**Chlorocebus sabaeus Mitochondrial poly(A) polymerase (MTPAP) [A0A0D9RGX1]**

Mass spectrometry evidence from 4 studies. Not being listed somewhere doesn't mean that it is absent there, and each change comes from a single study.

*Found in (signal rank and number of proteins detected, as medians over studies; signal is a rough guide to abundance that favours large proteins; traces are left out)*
Vero E6 cells [no. 1900 of 6100 (1 study)]
COS-7 cells [no. 2900 of 7900 (1 study)]
Vero E6 cells (Chlorocebus sabaeus with Severe acute respiratory syndrome coronavirus 2) [no. 2900 of 4400 (3 studies, 1800 to 2900)]